Title: UL13 (Serine/threonine-protein kinase UL13) in Human herpesvirus 1 [P04290]

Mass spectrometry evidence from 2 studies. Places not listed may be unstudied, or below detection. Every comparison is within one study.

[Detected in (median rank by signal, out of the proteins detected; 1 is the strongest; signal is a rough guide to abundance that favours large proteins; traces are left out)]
- mature monocyte-derived dendritic cells; no. 1200 of 3800 (1 study)
- monocyte-derived mature dendritic cells (Homo sapiens with Human alphaherpesvirus 1); no. 1400 of 3900 (1 study)
- monocyte-derived mature dendritic cells (Homo sapiens with Human alphaherpesvirus 2); no. 1600 of 3900 (1 study)
- mature monocyte-derived dendritic cells (Homo sapiens with human herpesvirus 2); no. 1700 of 3800 (1 study)
- mature monocyte-derived dendritic cells (Homo sapiens with human herpesvirus 1); no. 2300 of 3800 (1 study)
- iPSC-derived neurons (Homo sapiens with Human alphaherpesvirus 1); no. 4400 of 8400 (1 study)